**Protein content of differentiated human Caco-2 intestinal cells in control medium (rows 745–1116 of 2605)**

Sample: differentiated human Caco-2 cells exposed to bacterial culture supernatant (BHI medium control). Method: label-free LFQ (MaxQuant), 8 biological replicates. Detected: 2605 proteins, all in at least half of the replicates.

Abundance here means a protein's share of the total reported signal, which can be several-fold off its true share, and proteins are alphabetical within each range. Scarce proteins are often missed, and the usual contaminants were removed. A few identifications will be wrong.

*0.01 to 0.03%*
gene name	protein name
ABCF1	ATP-binding cassette sub-family F member 1
ABHD10	Palmitoyl-protein thioesterase ABHD10, mitochondrial
ABHD11	sn-1-specific diacylglycerol lipase ABHD11
ACADSB	Short/branched chain specific acyl-CoA dehydrogenase, mitochondrial
ACBD5	Acyl-CoA-binding domain-containing protein 5
ACO1	Cytoplasmic aconitate hydratase
ACOX1	Peroxisomal acyl-coenzyme A oxidase 1
ACSL3	Fatty acid CoA ligase Acsl3
ACSL4	Long-chain-fatty-acid--CoA ligase 4
ACSS1	Acetyl-coenzyme A synthetase 2-like, mitochondrial
ACSS2	Acetyl-coenzyme A synthetase, cytoplasmic
ADD1	Alpha-adducin
ADD3	Gamma-adducin
AFG3L2	Mitochondrial inner membrane m-AAA protease component AFG3L2
AIMP1	Aminoacyl tRNA synthase complex-interacting multifunctional protein 1
AIMP2	Aminoacyl tRNA synthase complex-interacting multifunctional protein 2
ALDH1B1	Aldehyde dehydrogenase X, mitochondrial
ALDOB	Fructose-bisphosphate aldolase B
AMACR	Alpha-methylacyl-CoA racemase
AP1B1	AP-1 complex subunit beta-1
AP1G1	AP-1 complex subunit gamma-1
AP2A2	AP-2 complex subunit alpha-2
AP2M1	AP-2 complex subunit mu
APEH	Acylamino-acid-releasing enzyme
API5	Apoptosis inhibitor 5
ARF5	ADP-ribosylation factor 5
ARF6	ADP-ribosylation factor 6
ARFGAP1	ADP-ribosylation factor GTPase-activating protein 1
ARHGAP1	Rho GTPase-activating protein 1
ARL8B	ADP-ribosylation factor-like protein 8B
ARMT1	Damage-control phosphatase ARMT1
ARPC1A	Actin-related protein 2/3 complex subunit 1A
ATL3	Atlastin-3
ATP2A2	Sarcoplasmic/endoplasmic reticulum calcium ATPase 2
ATP2B1	Plasma membrane calcium-transporting ATPase 1
ATP5PF	ATP synthase peripheral stalk subunit F6, mitochondrial
ATP6V1B2	V-type proton ATPase subunit B, brain isoform
B2M	Beta-2-microglobulin
BANF1	Barrier-to-autointegration factor
BCAM	Basal cell adhesion molecule
BDH1	D-beta-hydroxybutyrate dehydrogenase, mitochondrial
BIN1	Myc box-dependent-interacting protein 1
BLMH	Bleomycin hydrolase
BTF3L4	Transcription factor BTF3 homolog 4
C1QBP	Complement component 1 Q subcomponent-binding protein, mitochondrial
C8orf82	UPF0598 protein C8orf82
CALU	Calumenin
CAPZA1	F-actin-capping protein subunit alpha-1
CD2AP	CD2-associated protein
CD99	CD99 antigen
CDH1	Cadherin-1
CDHR5	Cadherin-related family member 5
CDIPT	CDP-diacylglycerol--inositol 3-phosphatidyltransferase
CHDH	Choline dehydrogenase, mitochondrial
CHMP4B	Charged multivesicular body protein 4b
CHORDC1	Cysteine and histidine-rich domain-containing protein 1
CISD1	CDGSH iron-sulfur domain-containing protein 1
CKAP4	Cytoskeleton-associated protein 4
CNDP2	Cytosolic non-specific dipeptidase
CNN2	Calponin-2
CNOT1	CCR4-NOT transcription complex subunit 1
COPE	Coatomer subunit epsilon
CORO1C	Coronin-1C
COTL1	Coactosin-like protein
COX5B	Cytochrome c oxidase subunit 5B, mitochondrial
COX6C	Cytochrome c oxidase subunit 6C
COX7A2	Cytochrome c oxidase subunit 7A2, mitochondrial
CPNE3	Copine-3
CPPED1	Serine/threonine-protein phosphatase CPPED1
CPS1	Carbamoyl-phosphate synthase [ammonia], mitochondrial
CPVL	Probable serine carboxypeptidase CPVL
CRABP1	Cellular retinoic acid-binding protein 1
CRYL1	Lambda-crystallin homolog
CSNK2B	Casein kinase II subunit beta
CSRP1	Cysteine and glycine-rich protein 1
CTSC	Dipeptidyl peptidase 1
CUTA	Protein CutA
CYC1	Cytochrome c1, heme protein, mitochondrial
CYFIP1	Cytoplasmic FMR1-interacting protein 1
CYP27A1	Sterol 26-hydroxylase, mitochondrial
CYP2S1	Cytochrome P450 2S1
DAD1	Dolichyl-diphosphooligosaccharide--protein glycosyltransferase subunit DAD1
DCUN1D1	DCN1-like protein 1
DDB1	DNA damage-binding protein 1
DDX1	ATP-dependent RNA helicase DDX1
DDX19A	ATP-dependent RNA helicase DDX19A
DDX3X/DDX3Y	ATP-dependent RNA helicase DDX3X
DDX5	Probable ATP-dependent RNA helicase DDX5
DDX6	Probable ATP-dependent RNA helicase DDX6
DGAT1	Diacylglycerol O-acyltransferase 1
DHX9	ATP-dependent RNA helicase A
DIABLO	Diablo IAP-binding mitochondrial protein
DIAPH1	Protein diaphanous homolog 1
DNAJA1	DnaJ homolog subfamily A member 1
DNM2	Dynamin-2
DNPEP	Aspartyl aminopeptidase
DPM1	Dolichol-phosphate mannosyltransferase subunit 1
DPY30	Protein dpy-30 homolog
DSP	Desmoplakin
ECH1	Delta(3,5)-Delta(2,4)-dienoyl-CoA isomerase, mitochondrial
ECI2	Enoyl-CoA delta isomerase 2
EEF1E1	Eukaryotic translation elongation factor 1 epsilon-1
EIF1AX/EIF1AY	Eukaryotic translation initiation factor 1A, X-chromosomal
EIF2S1	Eukaryotic translation initiation factor 2 subunit 1
EIF2S2	Eukaryotic translation initiation factor 2 subunit 2
EIF3A	Eukaryotic translation initiation factor 3 subunit A
EIF3D	Eukaryotic translation initiation factor 3 subunit D
EIF3F	Eukaryotic translation initiation factor 3 subunit F
EIF3G	Eukaryotic translation initiation factor 3 subunit G
EIF3H	Eukaryotic translation initiation factor 3 subunit H
EIF3I	Eukaryotic translation initiation factor 3 subunit I
EIF3L	Eukaryotic translation initiation factor 3 subunit L
EIF4B	Eukaryotic translation initiation factor 4B
EIF4E	Eukaryotic translation initiation factor 4E
EIF5	Eukaryotic translation initiation factor 5
EIF5B	Eukaryotic translation initiation factor 5B
ELOB	Elongin-B
ENOPH1	Enolase-phosphatase E1
EPB41L1	Band 4.1-like protein 1
EPRS1	Bifunctional glutamate/proline--tRNA ligase
EPS8L2	Epidermal growth factor receptor kinase substrate 8-like protein 2
ERG28	Ergosterol biosynthetic protein 28 homolog
ERP44	Endoplasmic reticulum resident protein 44
EWSR1	RNA-binding protein EWS
EXOC4	Exocyst complex component 4
FAF2	FAS-associated factor 2
FAH	Fumarylacetoacetase
FARSA	Phenylalanine--tRNA ligase alpha subunit
FKBP2	Peptidyl-prolyl cis-trans isomerase FKBP2
FLNA	Filamin-A
G3BP1	Ras GTPase-activating protein-binding protein 1
G6PD	Glucose-6-phosphate 1-dehydrogenase
GALK1	Galactokinase
GAMT	Guanidinoacetate N-methyltransferase
GART	Trifunctional purine biosynthetic protein adenosine-3
GCN1	Stalled ribosome sensor GCN1
GDA	Guanine deaminase
GGCT	Gamma-glutamylcyclotransferase
GK/GK3	Glycerol kinase
GLDC	Glycine dehydrogenase (decarboxylating), mitochondrial
GLG1	Golgi apparatus protein 1
GLRX3	Glutaredoxin-3
GLUL	Glutamine synthetase
GMFB	Glia maturation factor beta
GMPS	GMP synthase [glutamine-hydrolyzing]
GNB2	Guanine nucleotide-binding protein G(I)/G(S)/G(T) subunit beta-2
GNPNAT1	Glucosamine 6-phosphate N-acetyltransferase
GRB2	Growth factor receptor-bound protein 2
GSPT1	Eukaryotic peptide chain release factor GTP-binding subunit ERF3A
GSTM3	Glutathione S-transferase Mu 3
H1-5	Histone H1.5
H3C15	Histone H3.2
HACD2	Very-long-chain (3R)-3-hydroxyacyl-CoA dehydratase 2
HACD3	Very-long-chain (3R)-3-hydroxyacyl-CoA dehydratase 3
HAGH	Hydroxyacylglutathione hydrolase, mitochondrial
HDAC1/HDAC2	Histone deacetylase 1
HDHD5	Haloacid dehalogenase-like hydrolase domain-containing 5
HDLBP	Vigilin
HGD	Homogentisate 1,2-dioxygenase
HIGD1A	HIG1 domain family member 1A, mitochondrial
HINT2	Adenosine 5'-monophosphoramidase HINT2
HMGCS1	Hydroxymethylglutaryl-CoA synthase, cytoplasmic
HMOX2	Heme oxygenase 2
HNRNPA3	Heterogeneous nuclear ribonucleoprotein A3
HNRNPH1	Heterogeneous nuclear ribonucleoprotein H
HNRNPR	Heterogeneous nuclear ribonucleoprotein R
HPGD	15-hydroxyprostaglandin dehydrogenase [NAD(+)]
HSPH1	Heat shock protein 105 kDa
IDE	Insulin-degrading enzyme
IDH2	Isocitrate dehydrogenase [NADP], mitochondrial
IDH3A	Isocitrate dehydrogenase [NAD] subunit alpha, mitochondrial
IGF2BP2	Insulin-like growth factor 2 mRNA-binding protein 2
ILF2	Interleukin enhancer-binding factor 2
ILF3	Interleukin enhancer-binding factor 3
ILVBL	2-hydroxyacyl-CoA lyase 2
IMMT	MICOS complex subunit MIC60
IMPDH2	Inosine-5'-monophosphate dehydrogenase 2
IPO11	Importin-11
IPO5	Importin-5
IQGAP1	Ras GTPase-activating-like protein IQGAP1
IQGAP2	Ras GTPase-activating-like protein IQGAP2
IVD	Isovaleryl-CoA dehydrogenase, mitochondrial
KARS1	Lysine--tRNA ligase
KDELR2	ER lumen protein-retaining receptor 2
KHDRBS1	KH domain-containing, RNA-binding, signal transduction-associated protein 1
KIF5B	Kinesin-1 heavy chain
KRAS	GTPase KRas
LAMTOR4	Ragulator complex protein LAMTOR4
LCP1	Plastin-2
LLGL2	LLGL scribble cell polarity complex component 2
LMNA	Prelamin-A/C
LPP	Lipoma-preferred partner
LRRC1	Leucine-rich repeat-containing protein 1
LSM6	U6 snRNA-associated Sm-like protein LSm6
LUC7L2	Putative RNA-binding protein Luc7-like 2
LY75	Lymphocyte antigen 75
LYPLA2	Acyl-protein thioesterase 2
MAN2A1	Alpha-mannosidase 2
MANF	Mesencephalic astrocyte-derived neurotrophic factor
MAP2K2	Dual specificity mitogen-activated protein kinase kinase 2
MAP4	Microtubule-associated protein 4
MAPK3	Mitogen-activated protein kinase 3
MARCKS	Myristoylated alanine-rich C-kinase substrate
MARS1	Methionine--tRNA ligase, cytoplasmic
MAT2A	S-adenosylmethionine synthase isoform type-2
MCCC2	Methylcrotonoyl-CoA carboxylase beta chain, mitochondrial
MGST1	Microsomal glutathione S-transferase 1
MPC2	Mitochondrial pyruvate carrier 2
MPI	Mannose-6-phosphate isomerase
MUC13	Mucin-13
MYH10	Myosin-10
MYH14	Myosin-14
MYO18A	Unconventional myosin-XVIIIa
NAP1L1	Nucleosome assembly protein 1-like 1
NAP1L4	Nucleosome assembly protein 1-like 4
NAPA	Alpha-soluble NSF attachment protein
NDUFA4	Cytochrome c oxidase subunit NDUFA4
NIPSNAP2	Protein NipSnap homolog 2
NIT1	Deaminated glutathione amidase
NNT	NAD(P) transhydrogenase, mitochondrial
NPC2	NPC intracellular cholesterol transporter 2
NRBP1	Nuclear receptor-binding protein
NUBP2	Cytosolic Fe-S cluster assembly factor NUBP2
NUDC	Nuclear migration protein nudC
NUDT21	Cleavage and polyadenylation specificity factor subunit 5
OGDH	2-oxoglutarate dehydrogenase complex component E1
OPA1	Dynamin-like GTPase OPA1, mitochondrial
P4HA1	Prolyl 4-hydroxylase subunit alpha-1
PACSIN2	Protein kinase C and casein kinase substrate in neurons protein 2
PAFAH1B1	Platelet-activating factor acetylhydrolase IB subunit beta
PAK1	Serine/threonine-protein kinase PAK 1
PAPSS2	Bifunctional 3'-phosphoadenosine 5'-phosphosulfate synthase 2
PCNA	Proliferating cell nuclear antigen
PDCD5	Programmed cell death protein 5
PDCD6	Programmed cell death protein 6
PDCD6IP	Programmed cell death 6-interacting protein
PDLIM5	PDZ and LIM domain protein 5
PDXDC1	Pyridoxal-dependent decarboxylase domain-containing protein 1
PDZK1/PDZK1P1	Na(+)/H(+) exchange regulatory cofactor NHE-RF3
PECR	Peroxisomal trans-2-enoyl-CoA reductase
PHPT1	14 kDa phosphohistidine phosphatase
PKP3	Plakophilin-3
PLOD3	Multifunctional procollagen lysine hydroxylase and glycosyltransferase LH3
PMM2	Phosphomannomutase 2
PMPCA	Mitochondrial-processing peptidase subunit alpha
PNPT1	Polyribonucleotide nucleotidyltransferase 1, mitochondrial
PPME1	Protein phosphatase methylesterase 1
PPP1CB	Serine/threonine-protein phosphatase PP1-beta catalytic subunit
PRCP	Lysosomal Pro-X carboxypeptidase
PREP	Prolyl endopeptidase
PRXL2A	Peroxiredoxin-like 2A
PSAP	Prosaposin
PSMB4	Proteasome subunit beta type-4
PSMB7	Proteasome subunit beta type-7
PSMC2	26S proteasome regulatory subunit 7
PSMC4	26S proteasome regulatory subunit 6B
PSMC5	26S proteasome regulatory subunit 8
PSMC6	26S proteasome regulatory subunit 10B
PSMD12	26S proteasome non-ATPase regulatory subunit 12
PSMD3	26S proteasome non-ATPase regulatory subunit 3
PSMD4	26S proteasome non-ATPase regulatory subunit 4
PSMD5	26S proteasome non-ATPase regulatory subunit 5
PTER	N-acetyltaurine hydrolase
PTGES2	Prostaglandin E synthase 2
PTGES3	Prostaglandin E synthase 3
PTGR2	Prostaglandin reductase 2
PTMS	Parathymosin
PUDP	Pseudouridine-5'-phosphatase
PYGB	Glycogen phosphorylase, brain form
QARS1	Glutamine--tRNA ligase
RAB14	Ras-related protein Rab-14
RAD23B	UV excision repair protein RAD23 homolog B
RAVER1	Ribonucleoprotein PTB-binding 1
RCN1	Reticulocalbin-1
RDH11	Retinol dehydrogenase 11
RGN	Regucalcin
RPA1	Replication protein A 70 kDa DNA-binding subunit
RPE	Ribulose-phosphate 3-epimerase
RPL29	Large ribosomal subunit protein eL29
RPL34	Large ribosomal subunit protein eL34
RPL36	Large ribosomal subunit protein eL36
RPL38	Large ribosomal subunit protein eL38
S100A16	Protein S100-A16
SACM1L	Phosphatidylinositol-3-phosphatase SAC1
SAE1	SUMO-activating enzyme subunit 1
SARS1	Serine--tRNA ligase, cytoplasmic
SART3	Spliceosome associated factor 3, U4/U6 recycling protein
SBDS	Ribosome maturation protein SBDS
SCARB1	Scavenger receptor class B member 1
SCFD1	Sec1 family domain-containing protein 1
SCRN1	Secernin-1
SCRN2	Secernin-2
SEC23IP	SEC23-interacting protein
SEC61A1	Protein transport protein Sec61 subunit alpha isoform 1
SELENBP1	Methanethiol oxidase
SELENOI	Ethanolaminephosphotransferase 1
SEPHS1	Selenide, water dikinase 1
SEPTIN10	Septin-10
SEPTIN11	Septin-11
SEPTIN2	Septin-2
SEPTIN9	Septin-9
SERBP1	SERPINE1 mRNA-binding protein 1
SF3B3	Splicing factor 3B subunit 3
SHMT1	Serine hydroxymethyltransferase, cytosolic
SLC16A1	Monocarboxylate transporter 1
SLC25A11	Mitochondrial 2-oxoglutarate/malate carrier protein
SLC25A4	ADP/ATP translocase 1
SLC26A2	Sulfate transporter
SLC37A4	Glucose-6-phosphate exchanger SLC37A4
SLIRP	SRA stem-loop-interacting RNA-binding protein, mitochondrial
SNRNP200	U5 small nuclear ribonucleoprotein 200 kDa helicase
SNRPB2	U2 small nuclear ribonucleoprotein B''
SNRPD2	Small nuclear ribonucleoprotein Sm D2
SNRPF	Small nuclear ribonucleoprotein F
SNU13	NHP2-like protein 1
SNX2	Sorting nexin-2
SNX3	Sorting nexin-3
SRP14	Signal recognition particle 14 kDa protein
SSBP1	Single-stranded DNA-binding protein, mitochondrial
STK24	Serine/threonine-protein kinase 24
STMN1	Stathmin
STOML2	Stomatin-like protein 2, mitochondrial
STXBP2	Syntaxin-binding protein 2
SUCLA2	Succinate--CoA ligase [ADP-forming] subunit beta, mitochondrial
SULT1B1	Sulfotransferase 1B1
SYNCRIP	Heterogeneous nuclear ribonucleoprotein Q
SYNGR2	Synaptogyrin-2
SYNJ2BP	Synaptojanin-2-binding protein
TARS1	Threonine--tRNA ligase 1, cytoplasmic
TBL2	Transducin beta-like protein 2
TES	Testin
TIMM13	Mitochondrial import inner membrane translocase subunit Tim13
TIMM44	Mitochondrial import inner membrane translocase subunit TIM44
TLN1	Talin-1
TM9SF2	Transmembrane 9 superfamily member 2
TM9SF4	Transmembrane 9 superfamily member 4
TMED10	Transmembrane emp24 domain-containing protein 10
TMED4	Transmembrane emp24 domain-containing protein 4
TMED9	Transmembrane emp24 domain-containing protein 9
TMEM120A	Transmembrane protein 120A
TMEM14A	Transmembrane protein 14A
TMEM14C	Transmembrane protein 14C
TMEM263	Transmembrane protein 263
TMSB10	Thymosin beta-10
TMT1A	Thiol S-methyltransferase TMT1A
TNPO1	Transportin-1
TOMM70	Mitochondrial import receptor subunit TOM70
TOP1	DNA topoisomerase 1
TPD52	Tumor protein D52
TRA2B	Transformer-2 protein homolog beta
TRAM1	Translocating chain-associated membrane protein 1
TSFM	Elongation factor Ts, mitochondrial
TTC38	Tetratricopeptide repeat protein 38
TUBA4A	Tubulin alpha-4A chain
TUBB2A	Tubulin beta-2A chain
TXNDC5	Thioredoxin domain-containing protein 5
TXNRD1	Thioredoxin reductase 1, cytoplasmic
U2SURP	U2 snRNP-associated SURP motif-containing protein
UBE2K	Ubiquitin-conjugating enzyme E2 K
UBE2V2	Ubiquitin-conjugating enzyme E2 variant 2
UBE2Z	Ubiquitin-conjugating enzyme E2 Z
UCHL3	Ubiquitin carboxyl-terminal hydrolase isozyme L3
UFC1	Ubiquitin-fold modifier-conjugating enzyme 1
UGGT1	UDP-glucose:glycoprotein glucosyltransferase 1
UQCRC1	Cytochrome b-c1 complex subunit 1, mitochondrial
USO1	General vesicular transport factor p115
USP5	Ubiquitin carboxyl-terminal hydrolase 5
VAPA	Vesicle-associated membrane protein-associated protein A
VPS26A	Vacuolar protein sorting-associated protein 26A
XPO1	Exportin-1
YARS1	Tyrosine--tRNA ligase, cytoplasmic
YIF1A	Protein YIF1A